Drosophila adult head nuclear proteins bound to the chr3R meta-loop anchor L24_A32 versus a control locus

Meta-loops are megabase-scale chromosomal loops that connect neuronal genes with distant non-coding DNA in Drosophila neurons. A DNA fragment from the meta-loop anchor L24_A32 on chromosome 3R was biotinylated and assembled into chromatin on beads using embryo extract. It was then incubated with nuclear extract from adult heads. Proteins bound to a Phaser-bound control fragment served as the reference.

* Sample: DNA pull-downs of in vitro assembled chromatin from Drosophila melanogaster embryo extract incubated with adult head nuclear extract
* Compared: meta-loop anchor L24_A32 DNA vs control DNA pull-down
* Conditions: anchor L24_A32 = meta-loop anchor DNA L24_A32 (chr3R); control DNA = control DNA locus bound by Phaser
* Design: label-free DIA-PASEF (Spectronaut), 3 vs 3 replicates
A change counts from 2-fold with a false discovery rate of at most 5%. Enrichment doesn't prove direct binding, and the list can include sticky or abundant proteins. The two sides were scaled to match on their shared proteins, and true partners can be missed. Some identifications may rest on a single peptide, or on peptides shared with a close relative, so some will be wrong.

Of 4174 proteins tested, 24 were enriched.

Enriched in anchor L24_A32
Gene name	Name	Fold	Consistent replicates
prod	Regulatory protein zeste	11×	3/3
pre-mod(mdg4)-I	Pre-mod(Mdg4)-I, isoform A	11×	3/3
pre-mod(mdg4)-V	Pre-mod(Mdg4)-V, isoform A	10×	3/3
Dmel\CG1888	RE61424p	9.3×	3/3
Ibf1	Insulator binding factor 1, isoform A	8.2×	3/3
Dmel\CG10139	GH05836p	8.2×	3/3
Ibf2	Insulator binding factor 2	7.3×	3/3
stwl	LD17962p	5.3×	3/3
Dmel\CG15107	Regulatory protein zeste	5.2×	3/3
ttk	Protein tramtrack, beta isoform	5×	3/3
Dmel\CG8944	LD18191p	4.7×	3/3
Top2	DNA topoisomerase 2	4×	3/3
CG5086	Uncharacterized protein, isoform G	3.8×	3/3
Cf2	Chorion factor 2, isoform G	3.8×	3/3
zld	Transcription factor Zelda	3.4×	3/3
pre-mod(mdg4)-P	Pre-mod(Mdg4)-P, isoform A	3.3×	3/3
Trl	Transcription activator GAGA	2.9×	3/3
pita	Zinc finger protein pita	2.9×	3/3
CC9	LD19131p	2.7×	3/3
p8	RH17958p	2.6×	3/3
zf30C	LD23102p	2.4×	3/3
Dmel\CG11970	BcDNA.LD23876	2.4×	3/3
Fancm	DEAD-box ATP-dependent DNA helicase Fancm	2.2×	3/3
Dmel\CG18004	AT13868p	2×	3/3

The enriched proteins are dominated by insulator and boundary factors: zeste-related proteins, Mod(mdg4) isoforms, Ibf1, Ibf2, Pita and GAGA factor. DNA topoisomerase 2, the Fancm helicase and Zelda are also enriched. The chromatin was assembled in embryo extract, so not every bound protein need come from the head.